Positive-mode lipids in latex of Hevea brasiliensis RRIM 600

Latex was tapped from seven-year-old trees of the rubber clone RRIM 600, grown in a Hevea species collection in Indonesia. Hevea brasiliensis is the commercial source of natural rubber. Lipids were extracted with chloroform and methanol and measured by reversed-phase LC-MS/MS in positive ion mode, which mainly captures neutral lipids such as triacylglycerols, steryl glycosides, ceramides and galactolipids.

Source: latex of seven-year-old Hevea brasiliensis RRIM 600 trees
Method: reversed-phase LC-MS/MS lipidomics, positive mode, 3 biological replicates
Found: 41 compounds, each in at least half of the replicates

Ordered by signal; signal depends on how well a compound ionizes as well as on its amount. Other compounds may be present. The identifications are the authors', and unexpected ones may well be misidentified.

| rank | metabolite |
| --- | --- |
| 1 | ASG 29:1;O;Hex;FA 18:0 |
| 2 | ASG 29:1;O;Hex;FA 18:1 |
| 3 | ASG 29:1;O;Hex;FA 20:0 |
| 4 | TG 18:1_18:1_18:2 |
| 5 | ASG 29:1;O;Hex;FA 18:2 |
| 6 | TG 18:1_18:2_18:2 |
| 7 | TG 18:0_18:1_18:2 |
| 8 | ASG 29:1;O;Hex;FA 20:2 |
| 9 | TG 18:2_18:2_18:2 |
| 10 | TG 20:0_18:1_18:2 |
| 11 | TG 16:0_18:1_18:2 |
| 12 | TG 18:0_18:1_18:1 |
| 13 | TG 16:0_18:1_18:1 |
| 14 | Cer 18:0;O3/24:0;O |
| 15 | DG 18:0_18:2 |
| 16 | TG 16:0_18:2_18:2 |
| 17 | TG 20:0_18:1_18:1 |
| 18 | DG 18:1_18:2 |
| 19 | DG 18:0_18:1 |
| 20 | TG 18:2_18:2_18:3 |
| 21 | HexCer 18:1;O3/24:0;(2OH) |
| 22 | HexCer 18:2;O2/18:0;O |
| 23 | Cer 18:0;O3/25:0;(2OH) |
| 24 | Cer 18:0;O3/23:0;O |
| 25 | ASG 29:1;O;Hex;FA 18:3 |
| 26 | ASG 29:1;O;Hex;FA 20:4 |
| 27 | DGDG 18:0_18:2 |
| 28 | ASG 29:2;O;Hex;FA 18:2 |
| 29 | Cer 18:1;O3/24:0;(2OH) |
| 30 | ASG 29:1;O;Hex;FA 22:2 |
| 31 | HexCer 18:1;O3/25:0;(2OH) |
| 32 | HexCer 18:1;O3/26:0;(2OH) |
| 33 | DGDG 18:0_18:1 |
| 34 | HexCer 18:1;O3/23:0;(2OH) |
| 35 | DGDG 18:1_18:2 |
| 36 | HexCer 18:2;O2/24:0;O |
| 37 | HexCer 18:2;O2/20:0;O |
| 38 | HexCer 18:2;O2/16:0;O |
| 39 | Cer 18:1;O3/23:0;(2OH) |
| 40 | ST 29:1;O |
| 41 | DGDG 18:2_18:2 |

Acylated hexosyl sitosterols carrying 18:0, 18:1 or 20:0 acyl chains lead the list, followed by triacylglycerols built mostly from oleate and linoleate. Ceramides with trihydroxy (phyto) bases and 2-hydroxy very-long-chain acyl groups, typical of plant sphingolipids, are also present. The latex was collected from rarely tapped trees and carried without preservatives, so some diacylglycerol may come from lipid breakdown after collection.